RBM4, RNA binding motif protein 4, Sus scrofa

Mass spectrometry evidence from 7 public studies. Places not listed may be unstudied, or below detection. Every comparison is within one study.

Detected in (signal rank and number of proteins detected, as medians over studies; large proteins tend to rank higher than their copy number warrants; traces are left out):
- pancreas | #950 of 6500 (2 studies, 870 to 1000)
- airway leukocytes | #680 of 2400 (1 study)
- lung | #900 of 2400 (1 study)
- lung upper lobe | #1200 of 2900 (1 study)
- lung lower lobe | #1300 of 3200 (1 study)
- left atrium | #1800 of 5200 (1 study)
- right atrium | #1900 of 5200 (1 study)
- peripheral blood mononuclear cells | #1400 of 2800 (1 study)
- pancreatic ductal organoids | #2400 of 8300 (1 study)
- right ventricle | #2000 of 5000 (1 study)
- left ventricle | #2100 of 5000 (1 study)